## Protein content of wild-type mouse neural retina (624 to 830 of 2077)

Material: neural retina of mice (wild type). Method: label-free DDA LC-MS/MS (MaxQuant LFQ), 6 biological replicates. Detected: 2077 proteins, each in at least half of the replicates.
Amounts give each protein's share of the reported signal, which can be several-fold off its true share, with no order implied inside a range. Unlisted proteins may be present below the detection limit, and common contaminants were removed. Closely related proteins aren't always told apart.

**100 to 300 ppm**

- Acaa1a/Acaa1b
- Add3
- Ago2
- Aipl1
- Aldh2
- Anxa1
- Arf5
- Arhgap1
- Arpc1a
- Asrgl1
- Atp1a2
- Atp6v1g2
- Bcat1
- Bdh1
- Blmh
- Bub3
- Ca14
- Cacybp
- Cadm3
- Camkv
- Cbx1
- Cdc37
- Cdc42
- Cds2
- Cenpv
- Chd4
- Chmp4b
- Cmas
- Cnga1
- Cnrip1
- Cntn1
- Copa
- Copb1
- Cops4
- Cpsf6
- Cryz
- Ctbp1
- Ctnna1
- Dazap1
- Ddt
- Dlg4
- Dmxl2
- Dnaja2
- Dnm1l
- Dnm2
- Dync1i2
- Dynlrb1
- Echs1
- Eef1b
- Eif2s1
- Eif5a/Eif5a2
- Etfa
- Etfb
- Farsa
- Fdps
- Fhl1
- Fkbp1a
- Fubp1
- G3bp2
- Gars1
- Glg1
- Gnat2
- Gng2
- Gpm6b
- Grhpr
- Gsta4
- Gtf2i
- Hadha
- Hcfc1
- Hmgn5
- Hnrnpll
- Hnrnpul1
- Hsd17b12
- Hyou1
- Idh2
- Impdh2
- Impg2
- Itpa
- Kars1
- Lman1
- Lrrc59
- Magoh/Magohb
- Map2k1
- Mars1
- Mta2
- Mtatp8
- Mtch2
- Myh9
- Myl6
- Naca
- Nars1
- Naxe
- Ndrg1
- Ndrg3
- Ndufa10
- Ndufa13
- Ndufa2
- Ndufa6
- Ndufa7
- Ndufa9
- Ndufb10
- Ndufb4
- Ndufb9
- Ndufs6
- Ndufs7
- Ndufs8
- Nefl
- Nsfl1c
- Ntm
- Nucks1
- Nudc
- Nudt21
- Nutf2
- Ola1
- Opa1
- Oxr1
- Pabpn1
- Pacsin2
- Pafah1b1
- Pafah1b2
- Pak2
- Palm
- Pdia6
- Pea15
- Pgls
- Pgm2l1
- Pgrmc1
- Phpt1
- Phyhipl
- Ppa2
- Ppib
- Ppid
- Ppm1a
- Prkar1a
- Prmt1
- Prps1
- Prxl2a
- Psat1
- Psma3
- Psma4
- Psmb4
- Psmb6
- Psmb7
- Psmc2
- Psmc4
- Psmc6
- Psmd11
- Psmd5
- Puf60
- Pycr3
- Rala
- Ranbp3
- Rgs9bp
- Rhot1
- Rpl23a
- Rpn2
- Rps13
- Rps16
- Rps2
- Rps25
- Rps5
- Rufy3
- Ruvbl1
- Scamp5
- Scgn
- Serbp1
- Sf1
- Sf3a3
- Sfxn5
- Slc17a7
- Slc1a2
- Slc38a3
- Smarcc2
- Snrpa
- Srrm2
- Srrt
- Srsf5
- Ssb
- Syngr1
- Tars1
- Tcea1
- Tceal3
- Tceal5
- Thrap3
- Tln2
- Tmx1
- Top1
- Tpm3
- Tppp
- Tpt1
- Tra2b
- Tsnax
- Txnl1
- U2af2
- Upf1
- Uso1
- Vars1
- Wars1
- Xpo1
- Znf385a

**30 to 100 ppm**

- Acad9
- Fkbp3
- Hnrnpdl
- Prom1
- Rab10
- Rcc2
- Rpl22